== fdxA, Ferredoxin 1, Pseudomonas putida ==

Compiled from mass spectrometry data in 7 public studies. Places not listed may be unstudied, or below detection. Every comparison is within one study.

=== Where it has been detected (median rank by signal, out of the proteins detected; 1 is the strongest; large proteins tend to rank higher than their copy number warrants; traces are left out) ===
  cultured cells: rank 940 of 2400 (6 studies, 350 to 1500)

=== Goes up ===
  L-malate added to D-alanine vs D-alanine alone — engineered Pseudomonas putida KT2440 strain grown in M9 minimal medium — 2.1× (n=3)

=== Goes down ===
  48 h vs 8 h in deepwell plates — Pseudomonas putida KT2440 engineered strain 2595 — 2.2× (n=3)
  0.5 uM PQQ vs DMSO, start-phase culture — Pseudomonas putida KT2440 cells — 1.6× (n=4)
  50 uM PQQ vs DMSO, start-phase culture — Pseudomonas putida KT2440 cells — 1.6× (n=4)